Cytochrome c oxidase subunit 12, mitochondrial (cox-13), Neurospora crassa [Q1K8U2]

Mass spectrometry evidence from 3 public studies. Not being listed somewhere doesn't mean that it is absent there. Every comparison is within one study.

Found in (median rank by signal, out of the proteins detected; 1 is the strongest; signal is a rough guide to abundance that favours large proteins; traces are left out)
cultured cells | #890 of 3200 (2 studies, 830 to 960)
mycelium | #1500 of 3600 (1 study)
conidia | #2000 of 3600 (1 study)